High-fat versus control diet in CHCHD10 S55L mouse heart cardiolipins and phosphatidylglycerols

Mice heterozygous for the CHCHD10 S55L mutation develop a mitochondrial cardiomyopathy in which the heart relies more on glycolysis. Mutant mice were fed a 60% fat diet or a control diet from before birth to 75 days of age to push the heart toward fatty acid use. Heart cardiolipins and phosphatidylglycerols were then measured by LC-MS in negative mode. Phosphatidylglycerol is the precursor from which cardiolipin is made in mitochondria.

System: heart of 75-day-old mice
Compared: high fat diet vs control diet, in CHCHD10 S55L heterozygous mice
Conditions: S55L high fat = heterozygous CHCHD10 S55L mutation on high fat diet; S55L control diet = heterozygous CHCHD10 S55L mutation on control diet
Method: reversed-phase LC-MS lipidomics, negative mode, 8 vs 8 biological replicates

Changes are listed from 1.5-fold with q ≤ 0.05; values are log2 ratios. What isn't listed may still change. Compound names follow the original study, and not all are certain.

Of 37 compounds compared, 3 were higher and 6 lower in “S55L high fat” than in “S55L control diet”.

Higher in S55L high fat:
CL 74:6: +0.7, 8/8 agree, q=5e-06; CL 74:7: +0.7, 8/8 agree, q=9e-06; CL 74:8: +0.7, 8/8 agree, q=0.0008.

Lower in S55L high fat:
PG 34:3: -2.3, 8/8 agree, q=1e-06; PG 40:6: -0.9, 8/8 agree, q=0.003; PG 36:2: -0.9, 8/8 agree, q=0.003; PG 38:2: -0.7, 8/8 agree, q=0.02; PG 33:1: -0.6, 8/8 agree, q=0.003; PG 36:3: -0.6, 8/8 agree, q=0.03.

Three CL 74 species rise modestly with the high-fat diet, while several phosphatidylglycerols fall, most strongly PG 34:3. Most of these phosphatidylglycerols are raised in mutant hearts on the control diet relative to wild type, so the decrease is largely a return toward the wild-type level.